## p-nitrophenylphosphatase (TCDM_10531), Trypanosoma cruzi

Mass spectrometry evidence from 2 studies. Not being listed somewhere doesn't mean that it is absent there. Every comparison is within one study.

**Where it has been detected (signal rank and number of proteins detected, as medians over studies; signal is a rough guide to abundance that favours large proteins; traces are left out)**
cultured cells  no. 1400 of 3500 (2 studies, 820 to 1900)
cultured cells (Trypanosoma cruzi with Rattus norvegicus)  no. 1600 of 3100 (1 study)

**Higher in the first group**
metacyclic trypomastigotes vs epimastigotes, in Trypanosoma cruzi Sylvio X10 metacyclic trypomastigotes purified from culture vs Trypanosoma cruzi Sylvio X10 epimastigotes from axenic culture: 1.8-fold (n=4)
amastigotes vs epimastigotes, in Trypanosoma cruzi Sylvio X10 amastigotes purified from infected H9-C2 cardiomyocyte cultures vs Trypanosoma cruzi Sylvio X10 epimastigotes from axenic culture: 2.7-fold (n=4)
cell-derived trypomastigotes vs epimastigotes, in Trypanosoma cruzi Sylvio X10 cell culture-derived trypomastigotes from infected H9-C2 cardiomyocyte cultures vs Trypanosoma cruzi Sylvio X10 epimastigotes from axenic culture: 2.8-fold (n=4)